COX4I1 (Cytochrome c oxidase subunit 4), Macaca fascicularis

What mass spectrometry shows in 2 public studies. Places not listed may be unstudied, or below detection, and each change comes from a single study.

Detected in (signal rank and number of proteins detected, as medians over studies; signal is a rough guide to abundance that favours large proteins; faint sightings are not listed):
  cerebral cortex — rank 940 of 5300 (1 study)
  spinal cord — rank 1500 of 5200 (1 study)

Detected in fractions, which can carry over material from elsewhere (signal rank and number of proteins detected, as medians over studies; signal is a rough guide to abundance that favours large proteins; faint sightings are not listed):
  cerebral cortex, synaptosomes — rank 92 of 7900 (1 study)